**Homogentisate 1,2-dioxygenase (HGO), Arabidopsis thaliana**

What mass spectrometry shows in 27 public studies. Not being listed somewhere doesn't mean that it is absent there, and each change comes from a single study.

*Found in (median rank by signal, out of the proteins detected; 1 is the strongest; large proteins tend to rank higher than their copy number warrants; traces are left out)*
mature pollen; #1100 of 3700 (1 study)
dry seed; #1000 of 2800 (1 study)
shoot; #1600 of 6100 (2 studies, 1300 to 1900)
seed; #800 of 1400 (3 studies, 720 to 1200)
root; #1800 of 6600 (5 studies, 1300 to 3200)
leaf epidermis (Arabidopsis thaliana with Fusarium graminearum); #1300 of 3600 (1 study)
cell suspension culture; #2300 of 4800 (1 study)
leaf; #2100 of 3700 (1 study)
seedling; #2600 of 5400 (7 studies, 1400 to 4500)
leaf epidermis; #2200 of 3700 (1 study)
cultured cells; #2800 of 5100 (2 studies, 1900 to 3700)
whole plant; #2900 of 4900 (3 studies, 2500 to 6400)

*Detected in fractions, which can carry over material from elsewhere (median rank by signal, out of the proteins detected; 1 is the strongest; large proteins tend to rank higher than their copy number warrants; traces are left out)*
seed, polysomes; #1600 of 5300 (1 study)
seed, monosomes; #1700 of 6300 (1 study)

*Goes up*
pNHP2 line vs wild type [leaves of 28-day-old Arabidopsis thaliana plants]: 1.6-fold (n=3)
Cvi-0 vs Col-0, imbibed seeds, monosomal fraction [seeds of Arabidopsis thaliana accession Cvi-0 vs seeds of Arabidopsis thaliana accession Col-0]: 2.3-fold (n=3)
Cvi-0 vs Col-0, imbibed seeds, polysomal fraction [seeds of Arabidopsis thaliana accession Cvi-0 vs seeds of Arabidopsis thaliana accession Col-0]: 2-fold (n=3)
24 h white light vs 0 h (etiolated) [whole seedlings of Arabidopsis thaliana Col-0 grown 3 days in the dark]: 1.7-fold (n=3)
150 mM NaCl for 2 days vs untreated, in Col-0 [seedlings of Arabidopsis thaliana Col-0]: 3.4-fold (n=3)
carbon starvation vs control with carbon [Arabidopsis thaliana Col-0 plants]: 13-fold (n=4)
nitrogen starvation vs control with nitrogen [Arabidopsis thaliana Col-0 plants]: 1.6-fold (n=4)
carbon starvation vs control with carbon, in atg5 knockout [Arabidopsis thaliana plants]: 21-fold (n=4)
nitrogen starvation vs control with nitrogen, in atg5 knockout [Arabidopsis thaliana plants]: 2-fold (n=4); this study has 4 more such comparisons

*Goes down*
phosphate vs phosphate-starved [Arabidopsis thaliana suspension cell cultures]: 1.5-fold (n=4)
imbibed (48 h) vs freshly harvested seeds, polysomal fraction [seeds of Arabidopsis thaliana accession Col-0]: 3.7-fold (n=3)